Title: Hipk3 (Homeodomain-interacting protein kinase 3) in Mus musculus

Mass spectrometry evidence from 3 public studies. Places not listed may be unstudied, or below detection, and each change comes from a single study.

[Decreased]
* 4 weeks vs 1 week of age, in kidney of C57BL/6J mice: 1.9x (n=10)

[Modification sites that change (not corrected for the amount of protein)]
* Y359 phosphorylation (Q9ERH7): TCR stimulation (120 s) vs unstimulated, in short-term expanded primary CD4+ T cells from mouse lymph nodes and spleen: 2.4x lower (n=3)
* Y359 phosphorylation (Q9ERH7): TCR stimulation (600 s) vs unstimulated, in short-term expanded primary CD4+ T cells from mouse lymph nodes and spleen: 2.1x lower (n=3)
* Y359 phosphotyrosine (Q9ERH7): Fgfr2 lacking exon 18 vs full-length Fgfr2, in mouse NMuMG mammary epithelial cells stably expressing the indicated construct: 3.5x lower (n=3)